Thbs2 (Thrombospondin-2) in Mus musculus

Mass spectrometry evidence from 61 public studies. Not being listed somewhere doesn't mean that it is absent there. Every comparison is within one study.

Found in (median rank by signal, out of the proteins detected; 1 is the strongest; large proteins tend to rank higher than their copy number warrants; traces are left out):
* lung fibroblasts — no. 390 of 7100 (1 study)
* lymph node fibroblastic reticular cells — no. 340 of 2800 (1 study)
* fibroblasts — no. 1100 of 7900 (1 study)
* tendon — no. 570 of 2300 (3 studies, 140 to 960)
* pancreatic ductal adenocarcinoma xenograft (Homo sapiens with Mus musculus) — no. 880 of 2800 (1 study)
* cerebrospinal fluid — no. 910 of 1900 (3 studies, 820 to 990)
* sciatic nerve — no. 2200 of 7000 (3 studies, 1400 to 2400)
* nucleus pulposus — no. 2000 of 4300 (1 study)
* embryonic fibroblasts — no. 2600 of 6400 (10 studies, middle half 1900 to 3300)
* calvarial osteoblasts — no. 2600 of 4800 (1 study)
* pericytes — no. 2700 of 5000 (1 study)
* blood myeloid cells — no. 3100 of 6000 (1 study)
* skin fibroblasts — no. 3100 of 5400 (1 study)
* NIH-3T3 cells — no. 2800 of 4300 (1 study)
* skin — no. 3300 of 5500 (2 studies, 740 to 5800)
* tenocytes — no. 3900 of 6200 (1 study)
* ML-1 cells — no. 4300 of 7000 (1 study)
* thoracic aorta — no. 4800 of 7900 (1 study)
* cardiac outflow tract — no. 4300 of 6200 (1 study)
* subcutaneous adipose tissue — no. 5900 of 8700 (1 study)

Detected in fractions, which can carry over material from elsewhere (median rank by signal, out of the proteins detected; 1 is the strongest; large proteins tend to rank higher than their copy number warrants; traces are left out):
* MC3T3-E1 osteoblasts, extracellular vesicles — no. 25 of 650 (1 study)
* dermal fibroblasts, culture medium — no. 39 of 1200 (2 studies, 24 to 54)
* mouse embryonic fibroblasts, extracellular vesicles — no. 23 of 380 (1 study)
* pancreatic stellate cells, culture medium — no. 21 of 260 (1 study)
* SCLC cells, extracellular vesicles — no. 69 of 2300 (1 study)
* 9091 pancreatic cancer cells, culture medium — no. 99 of 2700 (1 study)
* Melan-A cells, extracellular vesicles — no. 63 of 830 (1 study)
* 3T3-J2 fibroblasts, culture medium — no. 77 of 1100 (1 study)
* astrocytes, culture medium — no. 140 of 3400 (1 study)
* MC38 cells, culture medium — no. 110 of 1800 (1 study)
* C2C12 cells, extracellular vesicles — no. 89 of 540 (1 study)
* MC3T3-E1 cells, matrix vesicles — no. 170 of 1600 (1 study)
* 67NR cells, extracellular vesicles — no. 140 of 510 (1 study)
* cultured cancer cell lines, extracellular vesicles — no. 280 of 1400 (1 study)
* B16-F10 cells, extracellular vesicles — no. 270 of 1300 (1 study)
* primary myoblasts, cytoplasm — no. 1000 of 3800 (1 study)

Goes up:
* low-quality vs standard-quality feeder layer, medium at 6 h [conditioned medium of lethally irradiated mouse 3T3-J2 fibroblast feeder cells]: 2.2-fold (n=3)
* low-quality vs standard-quality feeder layer, medium at 16 h [conditioned medium of lethally irradiated mouse 3T3-J2 fibroblast feeder cells]: 1.8-fold (n=3)
* T-cadherin siRNA vs control siRNA [C2C12 mouse myotubes]: 1.9-fold (n=4)
* miR-199a-3p mimic vs control mimic [conditioned medium of cultured primary mouse cardiac non-myocytes]: 15-fold (n=8)
* CYLD-deficient vs wild-type, day 3 of reprogramming [mouse embryonic fibroblasts and early iPSC colonies during reprogramming with Yamanaka factors]: 2.6-fold (n=3)
* Ube2d3 knockdown vs control shRNA, both at 32 °C [TRF2ts Trf2-/-;p53-/- mouse embryonic fibroblasts]: 1.6-fold (n=3)
* 32 °C vs 37 °C, both in 350 mOsm/l medium [quiescent primary lung fibroblasts from mice, grown to confluence in culture]: 2.9-fold (n=2)
* Ba-EVs (periodontitis model) vs control EVs [extracellular vesicles from mouse macrophage cultures]: 2.1-fold (n=3)
* voluntary wheel running vs sedentary, female mice at ZT16 [quadriceps muscle of young mice]: 1.7-fold (n=3)
* spared nerve injury vs sham surgery, 14 days after [sciatic nerve of 4-week-old female mice]: 2.3-fold (n=5)
* spared nerve injury vs sham surgery, 14 days after [sciatic nerve of 4-week-old male mice]: 3.4-fold (n=6)

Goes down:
* trametinib plus nintedanib (3 days) vs untreated [secreted proteins in concentrated culture supernatant of mouse 9091 pancreatic cancer cells]: 4.8-fold (n=3)
* trametinib plus nintedanib (7 days) vs untreated [secreted proteins in concentrated culture supernatant of mouse 9091 pancreatic cancer cells]: 4.9-fold (n=3)
* Zbed6 knockout vs wild type [C2C12 mouse myoblast cells]: 2-fold
* Igf2 GGCT motif deletion vs wild type [C2C12 mouse myoblast cell lysates]: 6.2-fold
* Adam15 knockout vs wild type [serum-free conditioned medium of mouse CT26 colon carcinoma cells]: 1.4-fold (n=3)
* oxaliplatin (50 uM, 48 h) vs vehicle [cultured dorsal root ganglion explants of adult wild-type mice]: quantified only in Vehicle (n=4)
* oxaliplatin (25 uM, 48 h) vs vehicle [cultured dorsal root ganglion explants of adult wild-type mice]: quantified only in Vehicle (n=4)
* day 3 vs day 0 of reprogramming, wild-type [mouse embryonic fibroblasts and early iPSC colonies during reprogramming with Yamanaka factors]: 3.8-fold (n=3)
* day 3 vs day 0 of reprogramming, CYLD-deficient [mouse embryonic fibroblasts and early iPSC colonies during reprogramming with Yamanaka factors]: 2.5-fold (n=3)
* medium from Atg7 knockout adipocytes vs medium from wild type adipocytes, both on high-fat diet [medium conditioned for 24 h by gonadal white adipose tissue adipocytes from high-fat-diet-fed mice]: 4.4-fold (n=4)
* 4 weeks vs 1 week of age [kidney of C57BL/6J mice]: quantified only in 1 week (n=10)
* Ndufs4 knockout vs non-targeting control [allograft tumors of mouse melanoma cells grown in C57BL/6 mice]: 2.7-fold (n=4)

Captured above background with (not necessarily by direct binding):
* HDAC1-FLAG pull-down vs control pull-down [anti-FLAG pull-downs from mouse embryonic fibroblasts]: quantified only in HDAC1-FLAG (n=4)

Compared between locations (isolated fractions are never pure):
* tendon vs muscle-tendon junction [soleus muscle of mice, dissected into parts]: 12-fold higher (n=4)